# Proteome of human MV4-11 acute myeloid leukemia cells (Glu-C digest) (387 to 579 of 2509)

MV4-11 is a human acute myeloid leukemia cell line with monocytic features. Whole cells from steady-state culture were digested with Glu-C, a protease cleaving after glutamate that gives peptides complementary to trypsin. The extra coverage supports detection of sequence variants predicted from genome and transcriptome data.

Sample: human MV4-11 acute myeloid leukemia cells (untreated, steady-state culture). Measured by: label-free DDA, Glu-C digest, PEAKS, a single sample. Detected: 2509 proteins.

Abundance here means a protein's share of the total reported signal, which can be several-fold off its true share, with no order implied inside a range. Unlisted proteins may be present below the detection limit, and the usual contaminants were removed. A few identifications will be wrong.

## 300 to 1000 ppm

| gene | protein |
| --- | --- |
| ACAA2 | 3-ketoacyl-CoA thiolase, mitochondrial |
| ACADM | Medium-chain specific acyl-CoA dehydrogenase, mitochondrial |
| ACO2 | Aconitate hydratase, mitochondrial |
| ADK | Adenosine kinase |
| AIF1 | Allograft inflammatory factor 1 |
| AIMP1 | Aminoacyl tRNA synthase complex-interacting multifunctional protein 1 |
| AIP | AH receptor-interacting protein |
| ANXA2 | Annexin A2 |
| AP2B1 | AP-2 complex subunit beta |
| APEH | Acylamino-acid-releasing enzyme |
| APRT | Adenine phosphoribosyltransferase |
| ARFGAP2 | ADP-ribosylation factor GTPase-activating protein 2 |
| ARHGAP1 | Rho GTPase-activating protein 1 |
| ARHGAP4 | Rho GTPase-activating protein 4 |
| ATP2A2 | Sarcoplasmic/endoplasmic reticulum calcium ATPase 2 |
| ATP5PB | ATP synthase peripheral stalk subunit b, mitochondrial |
| ATP5PO | ATP synthase peripheral stalk subunit OSCP, mitochondrial |
| ATP6V1G1 | V-type proton ATPase subunit G 1 |
| AZU1 | Azurocidin |
| CBX1 | Chromobox protein homolog 1 |
| CBX3 | Chromobox protein homolog 3 |
| CCDC47 | PAT complex subunit CCDC47 |
| CDC5L | Cell division cycle 5-like protein |
| CDKN2AIP | CDKN2A-interacting protein |
| CES1 | Liver carboxylesterase 1 |
| CNPY3 | Protein canopy homolog 3 |
| COA6 | Cytochrome c oxidase assembly factor 6 homolog |
| COPG1 | Coatomer subunit gamma-1 |
| CSTB | Cystatin-B |
| CYB5B | Cytochrome b5 type B |
| DARS1 | Aspartate--tRNA ligase, cytoplasmic |
| DAZAP1 | DAZ-associated protein 1 |
| DDB1 | DNA damage-binding protein 1 |
| DDX18 | ATP-dependent RNA helicase DDX18 |
| DNAJC3 | DnaJ homolog subfamily C member 3 |
| DPYSL4 | Dihydropyrimidinase-related protein 4 |
| EEA1 | Early endosome antigen 1 |
| EIF2A | Eukaryotic translation initiation factor 2A |
| EIF3C | Eukaryotic translation initiation factor 3 subunit C |
| EIF3F | Eukaryotic translation initiation factor 3 subunit F |
| EIF3L | Eukaryotic translation initiation factor 3 subunit L |
| EIF4A3 | Eukaryotic initiation factor 4A-III |
| EWSR1 | RNA-binding protein EWS |
| EXOSC1 | Exosome complex component CSL4 |
| FBL | rRNA 2'-O-methyltransferase fibrillarin |
| FUBP3 | Far upstream element-binding protein 3 |
| GAPVD1 | GTPase-activating protein and VPS9 domain-containing protein 1 |
| GART | Trifunctional purine biosynthetic protein adenosine-3 |
| GCN1 | Stalled ribosome sensor GCN1 |
| GLUD1 | Glutamate dehydrogenase 1, mitochondrial |
| GOT2 | Aspartate aminotransferase, mitochondrial |
| HCLS1 | Hematopoietic lineage cell-specific protein |
| HEXIM1 | Protein HEXIM1 |
| HINT1 | Adenosine 5'-monophosphoramidase HINT1 |
| HLA-DRB1 | HLA class II histocompatibility antigen, DRB1 beta chain |
| HNMT | Histamine N-methyltransferase |
| HUWE1 | E3 ubiquitin-protein ligase HUWE1 |
| IGF2BP1 | Insulin-like growth factor 2 mRNA-binding protein 1 |
| INPP5D | Phosphatidylinositol 3,4,5-trisphosphate 5-phosphatase 1 |
| KIF5B | Kinesin-1 heavy chain |
| LAP3 | Cytosol aminopeptidase |
| LRRC59 | Leucine-rich repeat-containing protein 59 |
| MARS1 | Methionine--tRNA ligase, cytoplasmic |
| MCFD2 | Multiple coagulation factor deficiency protein 2 |
| MIF | Macrophage migration inhibitory factor |
| MRPL44 | Large ribosomal subunit protein mL44 |
| MT-CO2 | Cytochrome c oxidase subunit 2 |
| MTCH2 | Mitochondrial carrier homolog 2 |
| NAA15 | N-alpha-acetyltransferase 15, NatA auxiliary subunit |
| NANS | N-acetylneuraminate-9-phosphate synthase |
| NHP2 | H/ACA ribonucleoprotein complex subunit 2 |
| NME1 | Nucleoside diphosphate kinase A |
| NOP2 | 28S rRNA (cytosine(4447)-C(5))-methyltransferase |
| NOP56 | Nucleolar protein 56 |
| PA2G4 | Proliferation-associated protein 2G4 |
| PDCD11 | Protein RRP5 homolog |
| PECAM1 | Platelet endothelial cell adhesion molecule |
| PGLS | 6-phosphogluconolactonase |
| PLPBP | Pyridoxal phosphate homeostasis protein |
| PNN | Pinin |
| PNP | Purine nucleoside phosphorylase |
| POLE3 | DNA polymerase epsilon subunit 3 |
| POLR1G | DNA-directed RNA polymerase I subunit RPA34 |
| PRPF19 | Pre-mRNA-processing factor 19 |
| PSMA4 | Proteasome subunit alpha type-4 |
| PSMC6 | 26S proteasome regulatory subunit 10B |
| PSMD3 | 26S proteasome non-ATPase regulatory subunit 3 |
| PSMD6 | 26S proteasome non-ATPase regulatory subunit 6 |
| PSPC1 | Paraspeckle component 1 |
| PTBP1 | Polypyrimidine tract-binding protein 1 |
| RAB14 | Ras-related protein Rab-14 |
| RAC1 | Ras-related C3 botulinum toxin substrate 1 |
| RBM8A | RNA-binding protein 8A |
| RCSD1 | CapZ-interacting protein |
| RNPEP | Aminopeptidase B |
| RPL10 | Large ribosomal subunit protein uL16 |
| RPL13A | Large ribosomal subunit protein uL13 |
| RPL15 | Large ribosomal subunit protein eL15 |
| RPL19 | Large ribosomal subunit protein eL19 |
| RPL35A | Large ribosomal subunit protein eL33 |
| RPL38 | Large ribosomal subunit protein eL38 |
| RPL6 | Large ribosomal subunit protein eL6 |
| RPL9 | Large ribosomal subunit protein uL6 |
| RPS10 | Small ribosomal subunit protein eS10 |
| RPS15 | Small ribosomal subunit protein uS19 |
| RPS21 | Small ribosomal subunit protein eS21 |
| RSL1D1 | Ribosomal L1 domain-containing protein 1 |
| RTRAF | RNA transcription, translation and transport factor protein |
| SAP18 | Histone deacetylase complex subunit SAP18 |
| SARNP | SAP domain-containing ribonucleoprotein |
| SDHB | Succinate dehydrogenase [ubiquinone] iron-sulfur subunit, mitochondrial |
| SERPINB1 | Leukocyte elastase inhibitor |
| SF3A3 | Splicing factor 3A subunit 3 |
| SLC16A3 | Monocarboxylate transporter 4 |
| SLC2A1 | Solute carrier family 2, facilitated glucose transporter member 1 |
| SMARCA5 | SWI/SNF-related matrix-associated actin-dependent regulator of chromatin subfamily A member 5 |
| SNRNP200 | U5 small nuclear ribonucleoprotein 200 kDa helicase |
| SNRNP70 | U1 small nuclear ribonucleoprotein 70 kDa |
| SRSF5 | Serine/arginine-rich splicing factor 5 |
| SSNA1 | Microtubule nucleation factor SSNA1 |
| SSR2 | Translocon-associated protein subunit beta |
| STXBP2 | Syntaxin-binding protein 2 |
| SUB1 | Activated RNA polymerase II transcriptional coactivator p15 |
| SUMO1 | Small ubiquitin-related modifier 1 |
| TFAM | Transcription factor A, mitochondrial |
| TMA7 | Translation machinery-associated protein 7 |
| TMED9 | Transmembrane emp24 domain-containing protein 9 |
| TOP2B | DNA topoisomerase 2-beta |
| TYMP | Thymidine phosphorylase |
| U2AF1 | Splicing factor U2AF 35 kDa subunit |
| UBE2I | SUMO-conjugating enzyme UBC9 |
| UCHL3 | Ubiquitin carboxyl-terminal hydrolase isozyme L3 |
| UGP2 | UTP--glucose-1-phosphate uridylyltransferase |
| UPF1 | Regulator of nonsense transcripts 1 |
| USP14 | Ubiquitin carboxyl-terminal hydrolase 14 |
| VARS1 | Valine--tRNA ligase |
| WARS1 | Tryptophan--tRNA ligase, cytoplasmic |
| XPO1 | Exportin-1 |
| XPO7 | Exportin-7 |

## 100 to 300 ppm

| gene name | protein |
| --- | --- |
| ALDH9A1 | 4-trimethylaminobutyraldehyde dehydrogenase |
| ANXA11 | Annexin A11 |
| CCDC12 | Coiled-coil domain-containing protein 12 |
| CCT3 | T-complex protein 1 subunit gamma |
| CHD4 | Chromodomain-helicase-DNA-binding protein 4 |
| CLPP | ATP-dependent Clp protease proteolytic subunit, mitochondrial |
| COPE | Coatomer subunit epsilon |
| DDX46 | Probable ATP-dependent RNA helicase DDX46 |
| DDX6 | Probable ATP-dependent RNA helicase DDX6 |
| DNAJC7 | DnaJ homolog subfamily C member 7 |
| EDC4 | Enhancer of mRNA-decapping protein 4 |
| EFTUD2 | 116 kDa U5 small nuclear ribonucleoprotein component |
| EIF6 | Eukaryotic translation initiation factor 6 |
| FRG1 | Protein FRG1 |
| GATD3 | Glutamine amidotransferase-like class 1 domain-containing protein 3, mitochondrial |
| GSS | Glutathione synthetase |
| H2BC26 | Histone H2B type 3-B |
| HADH | Hydroxyacyl-coenzyme A dehydrogenase, mitochondrial |
| HARS1 | Histidine--tRNA ligase, cytoplasmic |
| HIGD2A | HIG1 domain family member 2A, mitochondrial |
| HOOK3 | Protein Hook homolog 3 |
| IK | Protein Red |
| LUC7L3 | Luc7-like protein 3 |
| ME2 | NAD-dependent malic enzyme, mitochondrial |
| MRPL11 | Large ribosomal subunit protein uL11m |
| MRPL18 | Large ribosomal subunit protein uL18m |
| NAPA | Alpha-soluble NSF attachment protein |
| NDUFS8 | NADH dehydrogenase [ubiquinone] iron-sulfur protein 8, mitochondrial |
| NDUFV2 | NADH dehydrogenase [ubiquinone] flavoprotein 2, mitochondrial |
| NIT2 | Omega-amidase NIT2 |
| NUP54 | Nucleoporin p54 |
| PEX19 | Peroxisomal biogenesis factor 19 |
| PFKL | ATP-dependent 6-phosphofructokinase, liver type |
| POLD1 | DNA polymerase delta catalytic subunit |
| QARS1 | Glutamine--tRNA ligase |
| RAB10 | Ras-related protein Rab-10 |
| RBM3 | RNA-binding protein 3 |
| RHOA | Transforming protein RhoA |
| SEPTIN6 | Septin-6 |
| SKP1 | S-phase kinase-associated protein 1 |
| SNX3 | Sorting nexin-3 |
| SSR1 | Translocon-associated protein subunit alpha |
| STRAP | Serine-threonine kinase receptor-associated protein |
| SUCLG2 | Succinate--CoA ligase [GDP-forming] subunit beta, mitochondrial |
| TAOK3 | Serine/threonine-protein kinase TAO3 |
| TIMM44 | Mitochondrial import inner membrane translocase subunit TIM44 |
| TMEM109 | Voltage-gated monoatomic cation channel TMEM109 |
| TOMM20 | Mitochondrial import receptor subunit TOM20 homolog |
| TPP2 | Tripeptidyl-peptidase 2 |
| USO1 | General vesicular transport factor p115 |
| USP10 | Ubiquitin carboxyl-terminal hydrolase 10 |
| VCL | Vinculin |
| VPS26A | Vacuolar protein sorting-associated protein 26A |
| WDR1 | WD repeat-containing protein 1 |